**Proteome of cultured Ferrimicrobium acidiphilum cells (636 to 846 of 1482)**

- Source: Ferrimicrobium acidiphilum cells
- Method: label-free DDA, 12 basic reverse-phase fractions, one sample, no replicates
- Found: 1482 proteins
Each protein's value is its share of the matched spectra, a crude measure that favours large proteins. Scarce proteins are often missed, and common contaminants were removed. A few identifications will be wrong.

- FEAC_10700 SnoaL-like domain protein [A0A0D8FV33] | 0.027%
- ftsY Signal recognition particle receptor FtsY [A0A0D8FW63] | 0.026%
- FEAC_21240 NAD dependent epimerase/dehydratase family protein [A0A0D8FSM1] | 0.026%
- FEAC_02840 Polyketide cyclase / dehydrase and lipid transport [A0A0D8FYV1] | 0.026%
- polA DNA polymerase I [A0A0D8FRM4] | 0.026%
- FEAC_16490 VOC domain-containing protein [A0A0D8FUD0] | 0.026%
- purD Phosphoribosylamine--glycine ligase [A0A0D8FVE0] | 0.026%
- nikA Nickel-binding periplasmic protein [A0A0D8FT76] | 0.026%
- FEAC_09650 Bacterial membrane protein YfhO [A0A0D8FVE5] | 0.026%
- rplN Large ribosomal subunit protein uL14 [A0A0D8FYR2] | 0.026%
- FEAC_07300 Coproheme decarboxylase [A0A0D8FWF2] | 0.026%
- argF Ornithine carbamoyltransferase [A0A0D8FQV4] | 0.026%
- bclA Benzoate--CoA ligase [A0A0D8FXU4] | 0.026%
- gloB2 Hydroxyacylglutathione hydrolase [A0A0D8FVA7] | 0.026%
- spoIIIE DNA translocase SpoIIIE [A0A0D8FYH9] | 0.026%
- cysS2 Cysteine--tRNA ligase [A0A0D8FT03] | 0.026%
- dnaX2 DNA polymerase III subunit gamma/tau [A0A0D8FWC9] | 0.026%
- sucB Dihydrolipoamide acetyltransferase component of pyruvate dehydrogenase complex [A0A0D8FY22] | 0.026%
- ttrB Tetrathionate reductase subunit B [A0A0D8FY86] | 0.026%
- ydjH Putative sugar kinase YdjH [A0A0D8FYT1] | 0.025%
- devS Redox sensor histidine kinase response regulator DevS [A0A0D8FXT4] | 0.025%
- dehH2 Haloacetate dehalogenase H-2 [A0A0D8FWP7] | 0.025%
- FEAC_27730 DUF5666 domain-containing protein [A0A0D8FQR7] | 0.025%
- puuB1 Gamma-glutamylputrescine oxidoreductase [A0A0D8FYB6] | 0.025%
- hddC2 D-glycero-alpha-D-manno-heptose 1-phosphate guanylyltransferase [A0A0D8FXH3] | 0.025%
- nnr ADP-dependent (S)-NAD(P)H-hydrate dehydratase [A0A0D8FWW0] | 0.025%
- dmsA Dimethyl sulfoxide reductase DmsA [A0A0D8FXE4] | 0.025%
- FEAC_06180 SCP-2 sterol transfer family protein [A0A0D8FW49] | 0.025%
- abgB Peptidase M20 domain-containing protein 2 [A0A0D8FY09] | 0.025%
- qorA Quinone oxidoreductase 1 [A0A0D8FQQ3] | 0.025%
- sugC2 Trehalose import ATP-binding protein SugC [A0A0D8FRC8] | 0.025%
- FEAC_14840 Uncharacterized protein [A0A0D8FWP8] | 0.025%
- clpX ATP-dependent Clp protease ATP-binding subunit ClpX [A0A0D8FYG8] | 0.024%
- arlS1 histidine kinase [A0A0D8FXY9] | 0.024%
- mutB Methylmalonyl-CoA mutase large subunit [A0A0D8FW88] | 0.024%
- menB2 1,4-dihydroxy-2-naphthoyl-CoA synthase [A0A0D8FPT0] | 0.024%
- plsX Phosphate acyltransferase [A0A0D8FVR4] | 0.024%
- rfbD dTDP-4-dehydrorhamnose reductase [A0A0D8FYH8] | 0.024%
- dadA D-amino acid dehydrogenase small subunit [A0A0D8FRL8] | 0.024%
- FEAC_15140 TIGR04255 family protein [A0A0D8FWV6] | 0.024%
- ssuC Putative aliphatic sulfonates transport permease protein SsuC [A0A0D8FUH1] | 0.024%
- ruvB Holliday junction branch migration complex subunit RuvB [A0A0D8FXB2] | 0.024%
- recR Recombination protein RecR [A0A0D8FTF8] | 0.024%
- FEAC_00730 DSBA-like thioredoxin domain protein [A0A0D8FY52] | 0.024%
- rfbB dTDP-glucose 4,6-dehydratase [A0A0D8FUD2] | 0.023%
- dop Depupylase [A0A0D8FXJ8] | 0.023%
- cobO Cob(I)yrinic acid a,c-diamide adenosyltransferase [A0A0D8FXZ1] | 0.023%
- FEAC_22890 Helix-turn-helix domain protein [A0A0D8FUR1] | 0.023%
- sigR RNA polymerase sigma factor [A0A0D8FUK9] | 0.023%
- FEAC_02500 DUF4193 family protein [A0A0D8FX87] | 0.023%
- FEAC_15050 L,D-transpeptidase catalytic domain [A0A0D8FTX7] | 0.023%
- FEAC_15850 Uncharacterized protein [A0A0D8FU46] | 0.023%
- FEAC_01600 DUF403 domain-containing protein [A0A0D8FY23] | 0.023%
- FEAC_19840 TIGR04255 family protein [A0A0D8FTJ7] | 0.023%
- spo0C Chromosome-partitioning protein Spo0J [A0A0D8FU15] | 0.023%
- grpE Protein GrpE [A0A0D8FVC0] | 0.023%
- FEAC_07740 Uncharacterized protein [A0A0D8FVP2] | 0.023%
- aidB Putative acyl-CoA dehydrogenase AidB [A0A0D8FRF4] | 0.023%
- FEAC_00500 Replication factor C large subunit [A0A0D8FXW2] | 0.023%
- rpsJ Small ribosomal subunit protein uS10 [A0A0D8FX42] | 0.023%
- FEAC_19460 AhpC/TSA family protein [A0A0D8FT96] | 0.022%
- mdtG1 Multidrug resistance protein MdtG [A0A0D8FUT3] | 0.022%
- FEAC_16140 Formiminotransferase-cyclodeaminase [A0A0D8FTS9] | 0.022%
- gbh Guanidinobutyrase [A0A0D8FTS3] | 0.022%
- rpsH Small ribosomal subunit protein uS8 [A0A0D8FX57] | 0.022%
- cofD 2-phospho-L-lactate transferase [A0A0D8FXU7] | 0.022%
- ispH 4-hydroxy-3-methylbut-2-enyl diphosphate reductase [A0A0D8FRX4] | 0.022%
- fas6 LOG family protein ORF6 in fasciation locus [A0A0D8FYU0] | 0.022%
- glnA2 Putative glutamine synthetase 2 [A0A0D8FVH3] | 0.022%
- dapL LL-diaminopimelate aminotransferase [A0A0D8FVU1] | 0.022%
- kcsA pH-gated potassium channel KcsA [A0A0D8FR60] | 0.022%
- murE2 UDP-N-acetylmuramoyl-L-alanyl-D-glutamate--2,6-diaminopimelate ligase [A0A0D8FTN9] | 0.022%
- budC Diacetyl reductase [(S)-acetoin forming] [A0A0D8FRR9] | 0.022%
- pdxT Pyridoxal 5'-phosphate synthase subunit PdxT [A0A0D8FXA7] | 0.022%
- FEAC_10990 Serine proteasec [A0A0D8FY13] | 0.022%
- FEAC_01950 XdhC Rossmann domain-containing protein [A0A0D8FY90] | 0.022%
- trpB Tryptophan synthase beta chain [A0A0D8FSK7] | 0.022%
- aroH2 chorismate mutase [A0A0D8FRY2] | 0.022%
- FEAC_15060 Glycosyltransferase RgtA/B/C/D-like domain-containing protein [A0A0D8FUW1] | 0.022%
- FEAC_01520 SCP-2 sterol transfer family protein [A0A0D8FY64] | 0.022%
- htrA Putative serine protease HtrA [A0A0D8FYJ5] | 0.022%
- pheS Phenylalanine--tRNA ligase alpha subunit [A0A0D8FTR1] | 0.022%
- rocA1 L-glutamate gamma-semialdehyde dehydrogenase [A0A0D8FXG3] | 0.022%
- hemC Porphobilinogen deaminase [A0A0D8FWX1] | 0.022%
- rplC Large ribosomal subunit protein uL3 [A0A0D8FYR0] | 0.022%
- FEAC_14220 GIY-YIG domain-containing protein [A0A0D8FUK1] | 0.022%
- iscR HTH-type transcriptional regulator IscR [A0A0D8FUL1] | 0.022%
- asnC Regulatory protein AsnC [A0A0D8FZ08] | 0.022%
- FEAC_23820 Undecaprenyl-phosphate mannosyltransferase [A0A0D8FRK5] | 0.022%
- dxr 1-deoxy-D-xylulose 5-phosphate reductoisomerase [A0A0D8FWS6] | 0.022%
- coaD Phosphopantetheine adenylyltransferase [A0A0D8FVQ4] | 0.022%
- FEAC_28710 Amino acid permease [A0A0D8FQ45] | 0.022%
- ala Alanine dehydrogenase [A0A0D8FUM8] | 0.022%
- acdA4 Acyl-CoA dehydrogenase [A0A0D8FTX5] | 0.022%
- ethR HTH-type transcriptional regulator EthR [A0A0D8FSX9] | 0.021%
- rplT Large ribosomal subunit protein bL20 [A0A0D8FT79] | 0.021%
- livF4 High-affinity branched-chain amino acid transport ATP-binding protein LivF [A0A0D8FT04] | 0.021%
- hyaD1 Hyaluronan synthase [A0A0D8FVD0] | 0.021%
- FEAC_12720 NUDIX domain protein [A0A0D8FXE7] | 0.021%
- glmS Glutamine--fructose-6-phosphate aminotransferase [isomerizing] [A0A0D8FXR3] | 0.021%
- FEAC_09180 25-like lysozyme [A0A0D8FVT8] | 0.021%
- sigB RNA polymerase sigma factor SigB [A0A0D8FSN5] | 0.021%
- paiB Protease synthase and sporulation protein PAI 2 [A0A0D8FRE6] | 0.021%
- aroK2 Shikimate kinase [A0A0D8FVB8] | 0.021%
- smc3 Chromosome partition protein Smc [A0A0D8FR47] | 0.021%
- tpiA Triosephosphate isomerase [A0A0D8FUA2] | 0.021%
- osmC Peroxiredoxin OsmC [A0A0D8FQ95] | 0.021%
- lepA Elongation factor 4 [A0A0D8FUR6] | 0.021%
- ppk Polyphosphate kinase [A0A0D8FYC9] | 0.02%
- trpS Tryptophan--tRNA ligase [A0A0D8FX80] | 0.02%
- FEAC_06370 AAA domain (Dynein-like subfamily) [A0A0D8FW56] | 0.02%
- FEAC_03810 Uncharacterized protein [A0A0D8FXK9] | 0.02%
- FEAC_11980 Endo-beta-1,6-galactanase-like domain-containing protein [A0A0D8FXS2] | 0.02%
- lldD L-lactate dehydrogenase [cytochrome] [A0A0D8FUI1] | 0.02%
- pcrA ATP-dependent DNA helicase UvrD1 [A0A0D8FX22] | 0.02%
- ywrD Putative gamma-glutamyltransferase YwrD [A0A0D8FZ09] | 0.02%
- rplP Large ribosomal subunit protein uL16 [A0A0D8FXN6] | 0.02%
- hutU Urocanate hydratase [A0A0D8FVF6] | 0.02%
- fadB22 3-hydroxybutyryl-CoA dehydrogenase [A0A0D8FUY7] | 0.02%
- rpsI Small ribosomal subunit protein uS9 [A0A0D8FYR6] | 0.02%
- mraZ Transcriptional regulator MraZ [A0A0D8FWL5] | 0.02%
- FEAC_13680 VIT family protein [A0A0D8FUT4] | 0.02%
- FEAC_14930 PhoU domain-containing protein [A0A0D8FUD1] | 0.02%
- yghB1 Inner membrane protein YghB [A0A0D8FXS9] | 0.02%
- FEAC_08720 Alternative oxidase [A0A0D8FVW5] | 0.02%
- ccmH Cytochrome c-type biogenesis protein [A0A0D8FSW8] | 0.02%
- pyrF Orotidine 5'-phosphate decarboxylase [A0A0D8FSU2] | 0.02%
- glmM Phosphoglucosamine mutase [A0A0D8FWV7] | 0.02%
- nrdR Transcriptional repressor NrdR [A0A0D8FWR1] | 0.02%
- FEAC_24580 N-acetyltransferase domain-containing protein [A0A0D8FUA4] | 0.02%
- trpA Tryptophan synthase alpha chain [A0A0D8FRM7] | 0.02%
- FEAC_20660 eCIS core domain-containing protein [A0A0D8FTE9] | 0.02%
- FEAC_18940 PDZ domain (Also known as DHR or GLGF) [A0A0D8FT06] | 0.019%
- FEAC_13890 Glycosyl transferase family 2 [A0A0D8FX89] | 0.019%
- FEAC_00240 Stress responsive A/B barrel domain protein [A0A0D8FXT5] | 0.019%
- ybhF1 Putative ABC transporter ATP-binding protein YbhF [A0A0D8FQQ9] | 0.019%
- recG ATP-dependent DNA helicase RecG [A0A0D8FYG0] | 0.019%
- dnaE DNA polymerase III subunit alpha [A0A0D8FRC1] | 0.019%
- FEAC_00480 Uncharacterized protein [A0A0D8FXQ7] | 0.019%
- FEAC_27970 Putative cytochrome P450 124 [A0A0D8FT83] | 0.019%
- mnaA UDP-N-acetylglucosamine 2-epimerase (non-hydrolyzing) [A0A0D8FQX2] | 0.019%
- FEAC_26810 Uncharacterized protein [A0A0D8FRK3] | 0.019%
- FEAC_25900 Antibiotic biosynthesis monooxygenase [A0A0D8FQZ0] | 0.019%
- FEAC_05550 Magnesium transporter MgtE [A0A0D8FXD7] | 0.019%
- FEAC_27360 18 kDa heat shock protein [A0A0D8FTF7] | 0.019%
- FEAC_12620 8-oxoguanine deaminase [A0A0D8FUH7] | 0.019%
- rpmC Large ribosomal subunit protein uL29 [A0A0D8FWY2] | 0.019%
- rplQ Large ribosomal subunit protein bL17 [A0A0D8FXQ4] | 0.019%
- otsA Alpha,alpha-trehalose-phosphate synthase [A0A0D8FXC2] | 0.018%
- moeZ Putative adenylyltransferase/sulfurtransferase MoeZ [A0A0D8FYZ0] | 0.018%
- prk Phosphoribulokinase [A0A0D8FVP7] | 0.018%
- scpB Enoyl-CoA hydratase domain-containing protein 3, mitochondrial [A0A0D8FYW5] | 0.018%
- gpx1 Glutathione peroxidase [A0A0D8FS71] | 0.018%
- FEAC_09690 Transketolase C-terminal domain-containing protein [A0A0D8FYA3] | 0.018%
- FEAC_01850 Protoporphyrinogen oxidase [A0A0D8FY47] | 0.018%
- fadK1 Short-chain-fatty-acid--CoA ligase [A0A0D8FRB2] | 0.018%
- uvrC UvrABC system protein C [A0A0D8FUS6] | 0.018%
- ycgJ Putative methyltransferase YcgJ [A0A0D8FXX4] | 0.018%
- FEAC_21480 Major facilitator superfamily protein [A0A0D8FUX4] | 0.018%
- queA S-adenosylmethionine:tRNA ribosyltransferase-isomerase [A0A0D8FXP3] | 0.018%
- FEAC_15840 AsnC family protein [A0A0D8FTP6] | 0.018%
- paaF2 2,3-dehydroadipyl-CoA hydratase [A0A0D8FU76] | 0.018%
- FEAC_07500 Putative multidrug export ATP-binding/permease protein [A0A0D8FXD9] | 0.018%
- FEAC_02110 Putative FAD-linked oxidoreductase [A0A0D8FY07] | 0.018%
- FEAC_21100 Alpha/beta hydrolase family protein [A0A0D8FS68] | 0.018%
- pksH Putative polyketide biosynthesis enoyl-CoA hydratase PksH [A0A0D8FW65] | 0.018%
- FEAC_18170 DegV domain-containing protein [A0A0D8FT53] | 0.018%
- lplA Putative lipoate-protein ligase A [A0A0D8FUS8] | 0.018%
- folE GTP cyclohydrolase 1 [A0A0D8FV45] | 0.018%
- folP2 Dihydropteroate synthase [A0A0D8FU35] | 0.018%
- pheA2 Prephenate dehydratase [A0A0D8FSG1] | 0.017%
- FEAC_26420 Transport permease protein [A0A0D8FRM3] | 0.017%
- FEAC_13990 Uncharacterized protein [A0A0D8FX99] | 0.017%
- tam Trans-aconitate 2-methyltransferase [A0A0D8FTQ6] | 0.017%
- mviN Putative peptidoglycan biosynthesis protein MviN [A0A0D8FU20] | 0.017%
- ctaD1 Cytochrome c oxidase subunit 1 [A0A0D8FWS3] | 0.017%
- FEAC_01770 Bifunctional aldehyde dehydrogenase/enoyl-CoA hydratase [A0A0D8FY84] | 0.017%
- obg GTPase Obg [A0A0D8FXR1] | 0.017%
- pyrH Uridylate kinase [A0A0D8FYI8] | 0.017%
- FEAC_13560 GlmZ(SRNA)-inactivating NTPase [A0A0D8FV89] | 0.017%
- cysK Cysteine synthase [A0A0D8FVF2] | 0.017%
- gpr2 L-glyceraldehyde 3-phosphate reductase [A0A0D8FTV8] | 0.017%
- cysS1 Cysteine--tRNA ligase [A0A0D8FWK9] | 0.017%
- FEAC_18820 Uncharacterized protein [A0A0D8FSZ4] | 0.017%
- acrC Acryloyl-CoA reductase (NADH) [A0A0D8FYG6] | 0.017%
- rsmH Ribosomal RNA small subunit methyltransferase H [A0A0D8FU39] | 0.017%
- gppA Guanosine-5'-triphosphate,3'-diphosphate pyrophosphatase [A0A0D8FYW8] | 0.017%
- ubiE2 Ubiquinone/menaquinone biosynthesis C-methyltransferase UbiE [A0A0D8FUA6] | 0.017%
- menD 2-succinyl-5-enolpyruvyl-6-hydroxy-3-cyclohexene-1-carboxylate synthase [A0A0D8FS97] | 0.017%
- pyk Pyruvate kinase [A0A0D8FYA1] | 0.017%
- FEAC_15670 Alanine racemase N-terminal domain-containing protein [A0A0D8FTM9] | 0.017%
- fgs Folylpolyglutamate synthase [A0A0D8FXS4] | 0.017%
- ilvH Acetolactate synthase small subunit [A0A0D8FWZ6] | 0.017%
- pbpE Penicillin-binding protein 4 [A0A0D8FQP7] | 0.016%
- ribE Riboflavin synthase [A0A0D8FTR9] | 0.016%
- hrcA Heat-inducible transcription repressor HrcA [A0A0D8FRV1] | 0.016%
- FEAC_27610 LysM domain protein [A0A0D8FQV6] | 0.016%
- FEAC_03130 Undecaprenyl-phosphate mannosyltransferase [A0A0D8FXR4] | 0.016%
- kstR21 HTH-type transcriptional repressor KstR2 [A0A0D8FVG8] | 0.016%
- acpP2 Acyl carrier protein [A0A0D8FUJ8] | 0.016%
- cbbL Ribulose bisphosphate carboxylase large chain [A0A0D8FYF3] | 0.016%
- trmI tRNA (adenine(58)-N(1))-methyltransferase TrmI [A0A0D8FX65] | 0.016%
- aroB 3-dehydroquinate synthase [A0A0D8FR81] | 0.016%
- FEAC_26860 Uncharacterized protein [A0A0D8FRK7] | 0.016%
- ycfH Putative deoxyribonuclease YcfH [A0A0D8FX32] | 0.016%
- yrrK Putative pre-16S rRNA nuclease [A0A0D8FY74] | 0.016%
- nadE Glutamine-dependent NAD(+) synthetase [A0A0D8FV23] | 0.016%
- FEAC_05160 Uncharacterized protein [A0A0D8FYS2] | 0.016%
- paaZ2 Bifunctional protein PaaZ [A0A0D8FV67] | 0.016%
- dnaG1 DNA primase [A0A0D8FRR7] | 0.016%
- ctaA1 Heme A synthase [A0A0D8FYV8] | 0.016%